NSA2 (Ribosome biogenesis protein NSA2) in Candida albicans

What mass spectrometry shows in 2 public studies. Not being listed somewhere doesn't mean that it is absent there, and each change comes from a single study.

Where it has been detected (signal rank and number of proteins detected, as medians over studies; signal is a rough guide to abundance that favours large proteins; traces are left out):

  cultured cells — no. 1700 of 3400 (2 studies, 1400 to 1900)

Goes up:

  Spider medium vs YNB minimal medium — Candida albicans SC5314 cells — 1.9× (n=4)

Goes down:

  Lee medium vs YNB minimal medium — Candida albicans SC5314 cells — 3.1× (n=4)